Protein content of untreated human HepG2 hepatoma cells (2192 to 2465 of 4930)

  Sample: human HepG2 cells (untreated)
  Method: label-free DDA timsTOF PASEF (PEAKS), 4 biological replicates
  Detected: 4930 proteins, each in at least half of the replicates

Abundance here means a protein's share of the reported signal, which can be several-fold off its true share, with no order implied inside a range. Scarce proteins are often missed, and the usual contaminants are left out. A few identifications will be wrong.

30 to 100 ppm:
  A1CF (APOBEC1 complementation factor)
  AARSD1 (Alanyl-tRNA editing protein Aarsd1)
  ABCB1 (ATP-dependent translocase ABCB1)
  ABLIM1 (Actin-binding LIM protein 1)
  ACOT13 (Acyl-coenzyme A thioesterase 13)
  ADD3 (Gamma-adducin)
  ADISSP (Adipose-secreted signaling protein)
  AIFM2 (Ferroptosis suppressor protein 1)
  AKAP9 (A-kinase anchor protein 9)
  ALDH16A1 (Aldehyde dehydrogenase family 16 member A1)
  ALG1 (Chitobiosyldiphosphodolichol beta-mannosyltransferase)
  AMFR (E3 ubiquitin-protein ligase AMFR)
  ANP32E (Acidic leucine-rich nuclear phosphoprotein 32 family member E)
  ANXA2 (Annexin A2)
  AP1G2 (AP-1 complex subunit gamma-like 2)
  APOOL (MICOS complex subunit MIC27)
  ARFGAP3 (ADP-ribosylation factor GTPase-activating protein 3)
  BAIAP2L1 (BAR/IMD domain-containing adapter protein 2-like 1)
  BCR (Breakpoint cluster region protein)
  BRD7 (Bromodomain-containing protein 7)
  CAMK2D (Calcium/calmodulin-dependent protein kinase type II subunit delta)
  CCDC51 (Mitochondrial potassium channel)
  CCDC91 (Coiled-coil domain-containing protein 91)
  CCNK (Cyclin-K)
  CENPF (Centromere protein F)
  CFAP410 (Cilia- and flagella-associated protein 410)
  CIAO1 (Probable cytosolic iron-sulfur protein assembly protein CIAO1)
  CLIP1 (CAP-Gly domain-containing linker protein 1)
  CNOT2 (CCR4-NOT transcription complex subunit 2)
  COG1 (Conserved oligomeric Golgi complex subunit 1)
  COL18A1 (Collagen alpha-1(XVIII) chain)
  COLGALT1 (Procollagen galactosyltransferase 1)
  COQ9 (Ubiquinone biosynthesis protein COQ9, mitochondrial)
  CTBP1 (C-terminal-binding protein 1)
  CTDP1 (RNA polymerase II subunit A C-terminal domain phosphatase)
  CTR9 (RNA polymerase-associated protein CTR9 homolog)
  CTSC (Dipeptidyl peptidase 1)
  CUL4A (Cullin-4A)
  CUL4B (Cullin-4B)
  CUSTOS (Protein CUSTOS)
  CWC27 (Spliceosome-associated protein CWC27 homolog)
  CXADR (Coxsackievirus and adenovirus receptor)
  CZIB (CXXC motif containing zinc binding protein)
  DAG1 (Dystroglycan 1)
  DCAF13 (DDB1- and CUL4-associated factor 13)
  DCPS (m7GpppX diphosphatase)
  DDX19A (ATP-dependent RNA helicase DDX19A)
  DDX39A (ATP-dependent RNA helicase DDX39A)
  DDX50 (ATP-dependent RNA helicase DDX50)
  DHX37 (Probable ATP-dependent RNA helicase DHX37)
  DNAJC3 (DnaJ homolog subfamily C member 3)
  DNPH1 (5-hydroxymethyl-dUMP N-hydrolase)
  DSN1 (Kinetochore-associated protein DSN1 homolog)
  DUS3L (tRNA-dihydrouridine(47) synthase [NAD(P)(+)]-like)
  DUSP3 (Dual specificity protein phosphatase 3)
  EDF1 (Endothelial differentiation-related factor 1)
  EIF2A (Eukaryotic translation initiation factor 2A)
  EIF2D (Eukaryotic translation initiation factor 2D)
  EIF3E (Eukaryotic translation initiation factor 3 subunit E)
  ELOB (Elongin-B)
  ELOC (Elongin-C)
  ENY2 (Transcription and mRNA export factor ENY2)
  EPB41L5 (Band 4.1-like protein 5)
  ERAP1 (Endoplasmic reticulum aminopeptidase 1)
  ESYT2 (Extended synaptotagmin-2)
  EXOSC1 (Exosome complex component CSL4)
  F8A1 (40-kDa huntingtin-associated protein)
  FAHD1 (Oxaloacetate tautomerase FAHD1, mitochondrial)
  FAM114A1 (Protein NOXP20)
  FAM177A1 (Protein FAM177A1)
  FDX1 (Adrenodoxin, mitochondrial)
  FGFR4 (Fibroblast growth factor receptor 4)
  FLOT2 (Flotillin-2)
  FMNL2 (Formin-like protein 2)
  FOXK2 (Forkhead box protein K2)
  FTO (Alpha-ketoglutarate-dependent dioxygenase FTO)
  FXN (Frataxin, mitochondrial)
  GATAD2B (Transcriptional repressor p66-beta)
  GBE1 (1,4-alpha-glucan-branching enzyme)
  GCAT (2-amino-3-ketobutyrate coenzyme A ligase, mitochondrial)
  GCDH (Glutaryl-CoA dehydrogenase, mitochondrial)
  GDI1 (Rab GDP dissociation inhibitor alpha)
  GET4 (Golgi to ER traffic protein 4 homolog)
  GFM1 (Elongation factor G, mitochondrial)
  GGH (Gamma-glutamyl hydrolase)
  GLYR1 (Cytokine-like nuclear factor N-PAC)
  GMFB (Glia maturation factor beta)
  GOLGA1 (Golgin subfamily A member 1)
  GOSR2 (Golgi SNAP receptor complex member 2)
  GPAA1 (GPI-anchor transamidase component GPAA1)
  GRB2 (Growth factor receptor-bound protein 2)
  GRIPAP1 (GRIP1-associated protein 1)
  GSPT2 (Eukaryotic peptide chain release factor GTP-binding subunit ERF3B)
  GSTT1 (Glutathione S-transferase theta-1)
  GTF3C1 (General transcription factor 3C polypeptide 1)
  HABP4 (Intracellular hyaluronan-binding protein 4)
  HDDC2 (5'-deoxynucleotidase HDDC2)
  HDHD3 (Haloacid dehalogenase-like hydrolase domain-containing protein 3)
  HEBP2 (Heme-binding protein 2)
  HSPA4L (Heat shock 70 kDa protein 4L)
  IGBP1 (Immunoglobulin-binding protein 1)
  IGSF8 (Immunoglobulin superfamily member 8)
  ILVBL (2-hydroxyacyl-CoA lyase 2)
  IPO9 (Importin-9)
  IST1 (IST1 homolog)
  ITPA (Inosine triphosphate pyrophosphatase)
  ITPR3 (Inositol 1,4,5-trisphosphate-gated calcium channel ITPR3)
  ITPRID2 (Protein ITPRID2)
  KCTD5 (BTB/POZ domain-containing protein KCTD5)
  KIF13B (Kinesin-like protein KIF13B)
  KIF2A (Kinesin-like protein KIF2A)
  KIF3B (Kinesin-like protein KIF3B)
  KIF4A (Chromosome-associated kinesin KIF4A)
  LCLAT1 (Lysocardiolipin acyltransferase 1)
  LSM1 (U6 snRNA-associated Sm-like protein LSm1)
  LSR (Lipolysis-stimulated lipoprotein receptor)
  LUZP1 (Leucine zipper protein 1)
  LZTS2 (Leucine zipper putative tumor suppressor 2)
  MAK16 (Protein MAK16 homolog)
  MALT1 (Mucosa-associated lymphoid tissue lymphoma translocation protein 1)
  MAN2A1 (Alpha-mannosidase 2)
  MAP2K3 (Dual specificity mitogen-activated protein kinase kinase 3)
  MCAM (Cell surface glycoprotein MUC18)
  MCM10 (Protein MCM10 homolog)
  MEAF6 (Chromatin modification-related protein MEAF6)
  METTL1 (tRNA (guanine-N(7)-)-methyltransferase)
  MIPEP (Mitochondrial intermediate peptidase)
  MORF4L2 (Mortality factor 4-like protein 2)
  MPG (DNA-3-methyladenine glycosylase)
  MPI (Mannose-6-phosphate isomerase)
  MRE11 (Double-strand break repair protein MRE11)
  MRM1 (rRNA methyltransferase 1, mitochondrial)
  MRPL51 (Large ribosomal subunit protein mL51)
  MRPS16 (Small ribosomal subunit protein bS16m)
  MRPS30 (Large ribosomal subunit protein mL65)
  MRPS6 (Small ribosomal subunit protein bS6m)
  MTX2 (Metaxin-2)
  MYO6 (Unconventional myosin-VI)
  MYO9B (Unconventional myosin-IXb)
  NAE1 (NEDD8-activating enzyme E1 regulatory subunit)
  NAPA (Alpha-soluble NSF attachment protein)
  NAPG (Gamma-soluble NSF attachment protein)
  NCAPG (Condensin complex subunit 3)
  NCSTN (Nicastrin)
  NDUFS8 (NADH dehydrogenase [ubiquinone] iron-sulfur protein 8, mitochondrial)
  NECAP2 (Adaptin ear-binding coat-associated protein 2)
  NFKB1 (Nuclear factor NF-kappa-B p105 subunit)
  NKRF (NF-kappa-B-repressing factor)
  NOL7 (U3 small nucleolar RNA-associated protein NOL7)
  NOL8 (Nucleolar protein 8)
  NOM1 (Nucleolar MIF4G domain-containing protein 1)
  NOSIP (Nitric oxide synthase-interacting protein)
  NRBP1 (Nuclear receptor-binding protein)
  NTPCR (Cancer-related nucleoside-triphosphatase)
  NUCB2 (Nucleobindin-2)
  NUDT21 (Cleavage and polyadenylation specificity factor subunit 5)
  NUP42 (Nucleoporin NUP42)
  NUP58 (Nucleoporin p58/p45)
  NUP88 (Nuclear pore complex protein Nup88)
  OCIAD1 (OCIA domain-containing protein 1)
  OCLN (Occludin)
  P4HA2 (Prolyl 4-hydroxylase subunit alpha-2)
  PAIP1 (Polyadenylate-binding protein-interacting protein 1)
  PAM16 (Mitochondrial import inner membrane translocase subunit TIM16)
  PANK4 (4'-phosphopantetheine phosphatase)
  PCLAF (PCNA-associated factor)
  PCYT1A (Choline-phosphate cytidylyltransferase A)
  PFN2 (Profilin-2)
  PHF5A (PHD finger-like domain-containing protein 5A)
  PIGS (GPI-anchor transamidase component PIGS)
  PKP3 (Plakophilin-3)
  PLAA (Phospholipase A-2-activating protein)
  POGLUT1 (Protein O-glucosyltransferase 1)
  POLR1D (DNA-directed RNA polymerases I and III subunit RPAC2)
  POU2F1 (POU domain, class 2, transcription factor 1)
  PPM1A (Protein phosphatase 1A)
  PPOX (Protoporphyrinogen oxidase)
  PPP1R7 (Protein phosphatase 1 regulatory subunit 7)
  PPP6R3 (Serine/threonine-protein phosphatase 6 regulatory subunit 3)
  PRRC1 (Protein PRRC1)
  PSIP1 (PC4 and SFRS1-interacting protein)
  PSMA4 (Proteasome subunit alpha type-4)
  PSMD9 (26S proteasome non-ATPase regulatory subunit 9)
  PSME3IP1 (PSME3-interacting protein)
  PTDSS2 (Phosphatidylserine synthase 2)
  PUM1 (Pumilio homolog 1)
  PUS1 (Pseudouridylate synthase 1 homolog)
  PYCR2 (Pyrroline-5-carboxylate reductase 2)
  QSOX2 (Sulfhydryl oxidase 2)
  RAB18 (Ras-related protein Rab-18)
  RAB35 (Ras-related protein Rab-35)
  RAB5B (Ras-related protein Rab-5B)
  RABIF (Guanine nucleotide exchange factor MSS4)
  RABL3 (Rab-like protein 3)
  RAD21 (Double-strand-break repair protein rad21 homolog)
  RANBP9 (Ran-binding protein 9)
  RBBP6 (E3 ubiquitin-protein ligase RBBP6)
  RBL1 (Retinoblastoma-like protein 1)
  RBM34 (RNA-binding protein 34)
  RBM7 (RNA-binding protein 7)
  RCOR1 (REST corepressor 1)
  RELA (Transcription factor p65)
  RELN (Reelin)
  REPIN1 (DNA-binding protein REPIN1)
  RETSAT (All-trans-retinol 13,14-reductase)
  RMDN3 (Regulator of microtubule dynamics protein 3)
  RNF2 (E3 ubiquitin-protein ligase RING2)
  RNF214 (RING finger protein 214)
  RPA2 (Replication protein A 32 kDa subunit)
  RPL34 (Large ribosomal subunit protein eL34)
  RPL35A (Large ribosomal subunit protein eL33)
  RRP1 (Ribosomal RNA processing protein 1 homolog A)
  RRP9 (U3 small nucleolar RNA-interacting protein 2)
  SAMM50 (Sorting and assembly machinery component 50 homolog)
  SBDS (Ribosome maturation protein SBDS)
  SCAF8 (SR-related and CTD-associated factor 8)
  SCYL2 (SCY1-like protein 2)
  SEC24A (Protein transport protein Sec24A)
  SEH1L (Nucleoporin SEH1)
  SF3B5 (Splicing factor 3B subunit 5)
  SH2B1 (SH2B adapter protein 1)
  SLC38A2 (Sodium-coupled neutral amino acid symporter 2)
  SLX9 (Ribosome biogenesis protein SLX9 homolog)
  SMAP1 (Stromal membrane-associated protein 1)
  SMC5 (Structural maintenance of chromosomes protein 5)
  SMG8 (Nonsense-mediated mRNA decay factor SMG8)
  SMIM1 (Small integral membrane protein 1)
  SMPD4 (Sphingomyelin phosphodiesterase 4)
  SMS (Spermine synthase)
  SRC (Proto-oncogene tyrosine-protein kinase Src)
  SREK1 (Splicing regulatory glutamine/lysine-rich protein 1)
  SRPK2 (SRSF protein kinase 2)
  STARD9 (StAR-related lipid transfer protein 9)
  STK4 (Serine/threonine-protein kinase 4)
  STT3B (Dolichyl-diphosphooligosaccharide--protein glycosyltransferase subunit STT3B)
  SUGP2 (SURP and G-patch domain-containing protein 2)
  SYNJ2 (Synaptojanin-2)
  SYNJ2BP (Synaptojanin-2-binding protein)
  SYNRG (Synergin gamma)
  TAP1 (Antigen peptide transporter 1)
  TBC1D25 (TBC1 domain family member 25)
  TBC1D5 (TBC1 domain family member 5)
  TBCD (Tubulin-specific chaperone D)
  TECR (Very-long-chain enoyl-CoA reductase)
  TMED7 (Transmembrane emp24 domain-containing protein 7)
  TMF1 (TATA element modulatory factor)
  TNPO1 (Transportin-1)
  TNS3 (Tensin-3)
  TOR1AIP2 (Torsin-1A-interacting protein 2)
  TSEN34 (tRNA-splicing endonuclease subunit Sen34)
  TUBG1 (Tubulin gamma-1 chain)
  TUBGCP6 (Gamma-tubulin complex component 6)
  TXN2 (Thioredoxin, mitochondrial)
  UACA (Uveal autoantigen with coiled-coil domains and ankyrin repeats)
  UBA5 (Ubiquitin-like modifier-activating enzyme 5)
  UBE2V2 (Ubiquitin-conjugating enzyme E2 variant 2)
  UCKL1 (Uridine-cytidine kinase-like 1)
  UGT2A3 (UDP-glucuronosyltransferase 2A3)
  USP39 (Ubiquitin carboxyl-terminal hydrolase 39)
  VAMP8 (Vesicle-associated membrane protein 8)
  VPS4A (Vacuolar protein sorting-associated protein 4A)
  VPS51 (Vacuolar protein sorting-associated protein 51 homolog)
  VTI1A (Vesicle transport through interaction with t-SNAREs homolog 1A)
  WDR5 (WD repeat-containing protein 5)
  WDR70 (WD repeat-containing protein 70)
  WDR74 (WD repeat-containing protein 74)
  WDR77 (Methylosome protein WDR77)
  XPA (DNA repair protein complementing XP-A cells)
  YAP1 (Transcriptional coactivator YAP1)
  YTHDC1 (YTH domain-containing protein 1)
  ZC3H11A (Zinc finger CCCH domain-containing protein 11A)
  ZC3H4 (Zinc finger CCCH domain-containing protein 4)
  ZMYND8 (MYND-type zinc finger-containing chromatin reader ZMYND8)
  ZNF593 (Zinc finger protein 593)